UBE2I – UBC core domain-containing protein in Sus scrofa [A0A287ASP8]

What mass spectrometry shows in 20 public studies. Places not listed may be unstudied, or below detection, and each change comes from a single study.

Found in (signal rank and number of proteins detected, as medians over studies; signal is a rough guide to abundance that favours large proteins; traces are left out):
peripheral blood mononuclear cells	#340 of 2800 (1 study)
pancreatic ductal organoids	#720 of 8300 (1 study)
proximal colon	#780 of 3500 (1 study)
lung	#890 of 4200 (2 studies, 800 to 970)
airway leukocytes	#740 of 2400 (1 study)
jejunum (Sus scrofa domesticus with Porcine epidemic diarrhea virus)	#550 of 1300 (1 study)
lung	#1100 of 4600 (1 study)
granulosa cells	#1200 of 4300 (1 study)
IPEC-J2 cells (Sus scrofa with Salmonella enterica)	#840 of 2100 (1 study)
jejunum	#680 of 1300 (1 study)
lung lower lobe	#1100 of 3200 (1 study)
lung upper lobe	#1100 of 2900 (1 study)
liver	#1700 of 5600 (1 study)
pituitary gland	#2100 of 6400 (1 study)
IPEC-J2 cells	#1300 of 2000 (1 study)
duodenum	#1700 of 3500 (1 study)
cerebral cortex	#1900 of 4600 (1 study)
cecum	#1800 of 3500 (1 study)
ileum	#1700 of 3300 (1 study)
right atrium	#2200 of 5200 (1 study)
breast	#1400 of 2200 (1 study)
left atrium	#2200 of 5200 (1 study)
heart left ventricle	#1800 of 3500 (1 study)
pancreas	#2600 of 6500 (2 studies, 1400 to 3800)
endometrium	#2400 of 5100 (1 study)
jejunum	#2000 of 3500 (1 study)
right ventricle	#2400 of 5000 (1 study)
caudate nucleus	#2500 of 5100 (1 study)
anterior pituitary cells	#2800 of 6400 (1 study)
left ventricle	#2500 of 5000 (1 study)